## TOP2A, DNA topoisomerase 2-alpha in Homo sapiens (entries 1 to 244 of 1223)

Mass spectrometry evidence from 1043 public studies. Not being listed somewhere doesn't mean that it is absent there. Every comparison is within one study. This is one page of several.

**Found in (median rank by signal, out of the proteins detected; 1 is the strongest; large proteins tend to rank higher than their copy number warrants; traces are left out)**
embryoid bodies | rank 38 of 7200 (1 study)
NALM-6 cells | rank 50 of 8100 (1 study)
SF188 cells | rank 39 of 2800 (1 study)
LM2 cells | rank 75 of 7400 (1 study)
CHME3 cells | rank 55 of 3800 (1 study)
MDA-MB-231-LM2 cells | rank 68 of 5600 (1 study)
A549 cells (Homo sapiens with Simian adenovirus Y25 with Severe acute respiratory syndrome coronavirus 2) | rank 78 of 6400 (1 study)
KBM-7 cells | rank 85 of 7500 (1 study)
JJN-3 cells | rank 99 of 8400 (1 study)
embryonic stem cells | rank 92 of 7100 (6 studies, 34 to 1100)
urothelial tumoroids | rank 68 of 3800 (1 study)
OCI-Ly1 cells | rank 98 of 7900 (1 study)
293T cells (Homo sapiens with Severe acute respiratory syndrome coronavirus 2) | rank 100 of 7600 (1 study)
D283 Med cells | rank 120 of 9600 (1 study)
K029A cells | rank 96 of 6600 (1 study)
A549 cells (Homo sapiens with Human adenovirus C serotype 5) | rank 89 of 5600 (1 study)
testis | rank 75 of 3900 (2 studies, 33 to 120)
iPS cells | rank 70 of 3400 (5 studies, 54 to 470)
HLE-B3 cells | rank 87 of 4600 (1 study)
RC-K8 cells | rank 120 of 7800 (1 study)
SNU-C5 cells (Homo sapiens with Escherichia coli) | rank 130 of 9100 (1 study)
SK-N-BE(2) cells (Homo sapiens with Human alphaherpesvirus 3) | rank 100 of 5600 (1 study)
SNU-C5 cells | rank 120 of 8000 (1 study)
LNCaP-abl cells | rank 62 of 1900 (1 study)
urothelial tumor cells | rank 97 of 3700 (1 study)
HFFF2 cells (Homo sapiens with Human betaherpesvirus 5) | rank 140 of 6800 (1 study)
KMS-34 cells | rank 120 of 4700 (1 study)
HPB-ALL cells | rank 97 of 3200 (1 study)
T2 cells | rank 120 of 4700 (1 study)
BT-20 cells | rank 180 of 8100 (1 study)
Huh7 cells (Homo sapiens with SARS coronavirus) | rank 160 of 6500 (1 study)
MEL202 R625G-DEG cells | rank 180 of 7900 (1 study)
KYSE-270 cells | rank 190 of 8300 (1 study)
PEER cells | rank 120 of 3400 (1 study)
1BR3-hTERT cells | rank 180 of 7400 (1 study)
giant cell tumor of bone cells | rank 180 of 7000 (1 study)
osteosarcoma cells | rank 180 of 7100 (1 study)
HaCaT cells (Homo sapiens with Human alphaherpesvirus 1) | rank 160 of 5800 (1 study)
Huh7 cells (Homo sapiens with MERS coronavirus) | rank 180 of 6900 (1 study)
cervical squamous cell carcinoma cells | rank 180 of 6300 (1 study)
stem cell-derived cerebral organoids | rank 170 of 5600 (1 study)
induced pluripotent stem cells | rank 200 of 7200 (19 studies, middle half 150 to 350)
TEX cells | rank 200 of 6800 (1 study)
P12-ICHIKAWA cells | rank 140 of 3300 (1 study)
C1R cells | rank 120 of 2200 (1 study)
ovarian clear cell carcinoma cells | rank 200 of 6100 (1 study)
cancer cell lines | rank 220 of 6900 (2 studies, 120 to 310)
GP2d cells | rank 210 of 6200 (1 study)
HAP1 cells | rank 230 of 7000 (12 studies, middle half 67 to 300)
U1 cells (Homo sapiens with Human immunodeficiency virus 1) | rank 220 of 6400 (1 study)
CCRF-CEM cells | rank 170 of 3600 (1 study)
MOLT-16 cells | rank 170 of 3400 (1 study)
Calu-3 cells | rank 250 of 7400 (2 studies, 19 to 490)
Burkitt lymphoma tumor | rank 210 of 4900 (1 study)
RD cells (Homo sapiens with Enterovirus A71) | rank 160 of 2600 (1 study)
Calu-3 cells (Homo sapiens with Severe acute respiratory syndrome coronavirus 2) | rank 280 of 7400 (4 studies, 41 to 520)
cultured cancer cells | rank 300 of 8300 (1 study)
A549-hACE2 cells (Homo sapiens with Severe acute respiratory syndrome coronavirus 2) | rank 270 of 6700 (1 study)
tumor pericytes | rank 250 of 5600 (1 study)
NCI-H1568 cells | rank 290 of 7200 (1 study)
AC16 cells (Homo sapiens with Severe acute respiratory syndrome coronavirus 2) | rank 230 of 4400 (1 study)
LP-1 cells | rank 310 of 8100 (1 study)
U2OS cells | rank 240 of 4700 (18 studies, middle half 120 to 670)
NCI-H660 cells | rank 340 of 9500 (1 study)
293T cells | rank 260 of 5400 (2 studies, 110 to 410)
ERα-CALUX cells | rank 240 of 4700 (1 study)
MDA-MB-435 cells | rank 160 of 2000 (1 study)
Huh7 cells (Homo sapiens with Severe acute respiratory syndrome coronavirus 2) | rank 280 of 5900 (2 studies, 86 to 480)
Jurkat cells | rank 280 of 5600 (17 studies, middle half 250 to 690)
SU.86.86 cells | rank 330 of 7900 (1 study)
SW480 and SW620 cells | rank 230 of 3700 (1 study)
SeAx cells | rank 220 of 3500 (1 study)
KCNR cells | rank 350 of 8700 (1 study)
HCCLM3 cells | rank 290 of 5800 (1 study)
KARPAS-45 cells | rank 220 of 3400 (1 study)
MAST109 cells | rank 360 of 8700 (1 study)
HEL92.1.7 cells | rank 300 of 5800 (1 study)
naive pluripotent stem cells | rank 260 of 4300 (1 study)
Flp-In T-REx 293 cells | rank 360 of 8300 (1 study)
SIG-M5 cells | rank 300 of 5800 (1 study)
low-grade serous ovarian cancer cells | rank 230 of 3400 (1 study)
HMC3 cells | rank 360 of 8100 (2 studies, 300 to 410)
ML-2 cells | rank 300 of 5800 (1 study)
T-REx-293 cells | rank 340 of 7100 (2 studies, 180 to 490)
LOUCY cells | rank 250 of 3600 (1 study)
OCI cells | rank 220 of 2900 (1 study)
A549-hACE2 cells | rank 340 of 6700 (1 study)
iPSC-derived neuronal cells | rank 370 of 7600 (1 study)
pluripotent stem cells | rank 320 of 5600 (1 study)
Ewing sarcoma xenograft tumors (Homo sapiens with Mus musculus) | rank 320 of 5600 (1 study)
ChiPS4 cells | rank 270 of 3900 (1 study)
Mast97 cells | rank 410 of 8700 (1 study)
UT-7 cells | rank 340 of 5900 (1 study)
Expi293F cells | rank 260 of 3400 (1 study)
Hep3B2.1-7 cells | rank 360 of 6600 (1 study)
PEO1 cells | rank 360 of 6300 (1 study)
CD8+ CAR-T cells | rank 360 of 6400 (1 study)
CHP-212 cells | rank 200 of 1900 (1 study)
A549 cells (Homo sapiens with Influenza A virus) | rank 390 of 7100 (4 studies, 160 to 1900)
TIG-3 cells | rank 380 of 6700 (1 study)
C-28/I2 cells | rank 290 of 3800 (1 study)
foreskin fibroblasts | rank 400 of 7200 (1 study)
SEM cells | rank 430 of 8100 (1 study)
HK-2 cells (Homo sapiens with Severe acute respiratory syndrome coronavirus 2) | rank 320 of 4300 (1 study)
trophectoderm-like cells | rank 450 of 8600 (1 study)
SKM-1 cells | rank 380 of 6000 (1 study)
RS4;11 cells | rank 380 of 5800 (1 study)
COR-L24 cells | rank 460 of 8500 (1 study)
SUIT-2.028 cells | rank 210 of 1700 (1 study)
NCI-H929 cells | rank 470 of 8500 (1 study)
gastric cancer cell lines | rank 440 of 7500 (1 study)
SK-BR-3 cells | rank 390 of 5600 (3 studies, 69 to 730)
U937 cells | rank 390 of 5400 (6 studies, 58 to 780)
A549 cells (Homo sapiens with Influenza B virus) | rank 390 of 5300 (1 study)
KG-1 cells | rank 410 of 6000 (1 study)
LS1034 cells | rank 470 of 7900 (1 study)
OV231 cells | rank 450 of 7200 (1 study)
OVCAR-3 cells | rank 500 of 8700 (2 studies, 280 to 720)
ABC-1 cells | rank 320 of 3300 (1 study)
HSB-2 cells | rank 320 of 3300 (1 study)
EGI-1 cells | rank 420 of 5800 (1 study)
HCC827 cells | rank 380 of 4500 (2 studies, 290 to 460)
glioma stem cells | rank 470 of 7000 (3 studies, 380 to 1300)
H460 cells | rank 390 of 4800 (2 studies, 330 to 450)
HMy2.C1R cells | rank 500 of 7700 (1 study)
fibroblasts | rank 480 of 7000 (4 studies, 340 to 550)
HPAC cells | rank 450 of 6100 (1 study)
HUVEC-CS cells | rank 440 of 5900 (1 study)
NB1 cells | rank 530 of 8300 (2 studies, 310 to 740)
Caco-2 cells (Homo sapiens with Severe acute respiratory syndrome coronavirus 2) | rank 410 of 5100 (4 studies, 250 to 530)
SNU-423 cells | rank 480 of 6600 (1 study)
SET-2 cells | rank 450 of 5900 (1 study)
HSMM-C3 cells | rank 380 of 4100 (1 study)
OE33 cells | rank 400 of 4600 (2 studies, 250 to 550)
SKOV3-IP1 cells | rank 470 of 6300 (1 study)
OPM-2 cells | rank 540 of 8100 (1 study)
fibroblasts (Homo sapiens with Murine respirovirus) | rank 510 of 7300 (1 study)
Patu-T cells | rank 320 of 2800 (1 study)
fibroblasts (Homo sapiens with Human betaherpesvirus 5) | rank 500 of 6900 (1 study)
KM12 cells | rank 450 of 5500 (2 studies, 160 to 740)
luminal progenitor cells | rank 470 of 5800 (1 study)
trophoblast stem cells | rank 410 of 4400 (1 study)
ALL-SIL cells | rank 360 of 3300 (1 study)
HD-MB03 cells | rank 410 of 4300 (2 studies, 380 to 440)
Panc-1 cells | rank 500 of 6200 (6 studies, 83 to 920)
TT cells | rank 570 of 8100 (1 study)
CD4+ T cells | rank 460 of 5200 (4 studies, 120 to 1500)
glioblastoma stem cells | rank 350 of 2900 (2 studies, 91 to 600)
HEK293T cells | rank 460 of 5100 (40 studies, middle half 330 to 720)
PLB-985 cells | rank 500 of 5900 (1 study)
RMG-1 cells | rank 330 of 2500 (1 study)
NT2 cells | rank 520 of 6100 (2 studies, 490 to 550)
breast cell lines | rank 320 of 2300 (1 study)
SW480 cells | rank 540 of 6500 (9 studies, middle half 430 to 1100)
HEL cells | rank 500 of 5500 (1 study)
A549-ACE2 cells | rank 510 of 5700 (3 studies, 71 to 870)
iPSC-derived cardiac cells | rank 560 of 6800 (1 study)
NT2-D1 cells | rank 470 of 4800 (1 study)
Ishikawa cells | rank 500 of 5400 (2 studies, 280 to 720)
ACH-3P cells | rank 350 of 2600 (1 study)
OCI-AML2 cells | rank 500 of 5200 (2 studies, 400 to 600)
K562 cells | rank 540 of 6000 (22 studies, middle half 400 to 860)
SW1990 cells | rank 580 of 7000 (1 study)
HFF-1 cells (Homo sapiens with Human betaherpesvirus 5) | rank 490 of 5100 (1 study)
A549 cells | rank 550 of 6200 (30 studies, middle half 280 to 1000)
PNT1A cells | rank 510 of 5300 (1 study)
Hs 578T cells | rank 530 of 5600 (2 studies, 360 to 700)
NCI-H2030 cells | rank 580 of 6500 (2 studies, 500 to 660)
LUHMES cells | rank 500 of 4700 (2 studies, 310 to 680)
A549 cells (Homo sapiens with Severe acute respiratory syndrome coronavirus 2) | rank 470 of 4100 (4 studies, 270 to 980)
A549-ACE2 cells (Homo sapiens with Severe acute respiratory syndrome coronavirus 2) | rank 550 of 5700 (3 studies, 130 to 970)
renal proximal tubular epithelial cells (Homo sapiens with BK polyomavirus) | rank 640 of 7500 (1 study)
RH36 cells | rank 490 of 4300 (1 study)
T-ALL cells | rank 520 of 4800 (2 studies, 78 to 960)
MIA PaCa-2 cells | rank 570 of 5600 (8 studies, middle half 320 to 740)
Caco-2 cells | rank 550 of 5200 (5 studies, 90 to 1900)
HEK293T cells (Homo sapiens with Severe acute respiratory syndrome coronavirus 2) | rank 550 of 5200 (1 study)
HFFF-TERT fibroblasts (Homo sapiens with Human betaherpesvirus 5) | rank 640 of 7000 (2 studies, 620 to 670)
RD cells | rank 680 of 7700 (2 studies, 510 to 840)
Ewing sarcoma cells | rank 660 of 7300 (1 study)
Ramos cells | rank 520 of 4500 (5 studies, 200 to 1500)
pancreatic cancer cells | rank 620 of 6300 (3 studies, 400 to 1600)
acute myeloid leukemia cells | rank 510 of 4300 (1 study)
HEK293 cells | rank 580 of 5500 (48 studies, middle half 320 to 1000)
iPSC-derived cardiomyocyte differentiation culture | rank 520 of 4400 (1 study)
EOL-1 cells | rank 600 of 5900 (1 study)
LNCaP AI cells | rank 660 of 6700 (1 study)
activated CD4+ T cells | rank 470 of 3400 (1 study)
vertebra bone marrow | rank 590 of 5400 (1 study)
neuroblastoma cells | rank 420 of 2700 (2 studies, 160 to 670)
SW620 cells | rank 570 of 5000 (6 studies, 270 to 4100)
HaCaT cells | rank 680 of 7100 (4 studies, 150 to 2200)
lymphoblastoid cells | rank 420 of 2700 (1 study)
BT-549 cells | rank 620 of 5900 (4 studies, 130 to 1400)
1321N1 cells | rank 850 of 11000 (1 study)
THP-1 cells (Homo sapiens with Semliki Forest virus) | rank 570 of 4900 (1 study)
MO3.13 cells | rank 340 of 1700 (3 studies, 260 to 800)
RPMI-8226 cells | rank 570 of 4900 (3 studies, 120 to 670)
MDA-MB-468 cells | rank 610 of 5600 (5 studies, 200 to 1200)
MFM223 and MDA-MB-231 cells | rank 680 of 6900 (1 study)
HEK293 Flp-In cells | rank 760 of 8400 (1 study)
Panc 10.05 cells | rank 620 of 5500 (1 study)
diffuse intrinsic pontine glioma cells | rank 420 of 2600 (1 study)
HFFF-TERT fibroblasts (Homo sapiens with Vaccinia virus) | rank 700 of 6900 (2 studies, 560 to 830)
T24 cells | rank 640 of 5700 (3 studies, 320 to 920)
H441 cells | rank 740 of 7600 (3 studies, 700 to 890)
triple-negative breast cancer cells | rank 400 of 2300 (1 study)
SD-1 cells | rank 640 of 5700 (1 study)
HL-60 cells | rank 580 of 4600 (6 studies, 82 to 1800)
OMM2.3 cells | rank 490 of 3300 (1 study)
BPH1 cells | rank 340 of 1600 (1 study)
hCMEC/D3 cells | rank 640 of 5500 (2 studies, 500 to 780)
MDA-MB-231 cells | rank 580 of 4500 (37 studies, middle half 330 to 950)
MM6 cells | rank 680 of 5900 (1 study)
SUM159PT cells | rank 660 of 5600 (6 studies, 78 to 1000)
OCI-AML3 cells | rank 590 of 4300 (3 studies, 380 to 1100)
Capan-2 cells | rank 640 of 4900 (1 study)
WM-266-4 cells | rank 450 of 2500 (1 study)
ES-2 cells | rank 630 of 4800 (1 study)
NCI-H1650 cells | rank 530 of 3300 (1 study)
IGROV1 cells | rank 660 of 5200 (1 study)
SUP-T1 cells | rank 470 of 2700 (2 studies, 230 to 720)
Huh7 cells | rank 760 of 6900 (13 studies, middle half 460 to 1200)
MEG-01 cells | rank 780 of 7300 (2 studies, 600 to 970)
451Lu cells | rank 580 of 4000 (1 study)
KG-1a cells | rank 710 of 6000 (1 study)
osteoblasts | rank 780 of 7100 (1 study)
OCI-AML5 cells | rank 710 of 5900 (1 study)
A673 cells | rank 710 of 5900 (2 studies, 280 to 1200)
renal proximal tubular epithelial cells | rank 810 of 7500 (1 study)
iPSC-derived neural cells | rank 860 of 8300 (1 study)
HFFF-TERT fibroblasts | rank 780 of 6900 (2 studies, 620 to 940)
H1975 cells | rank 520 of 3000 (1 study)
HPAF-II cells | rank 670 of 4900 (1 study)
podocytes | rank 490 of 2700 (2 studies, 260 to 730)
H4 cells | rank 690 of 5100 (1 study)
soleus muscle | rank 740 of 5800 (1 study)
CD4+ CAR-T cells | rank 690 of 5100 (1 study)
OV81.2 cells | rank 830 of 7200 (1 study)
BE(2)-C cells | rank 720 of 5400 (2 studies, 690 to 750)
Kasumi-1 cells | rank 660 of 4500 (3 studies, 320 to 2300)
HepAD38 cells | rank 650 of 4400 (1 study)
MCF7 and T47D cells | rank 850 of 7400 (1 study)
neural progenitor cells | rank 800 of 6500 (4 studies, 650 to 1500)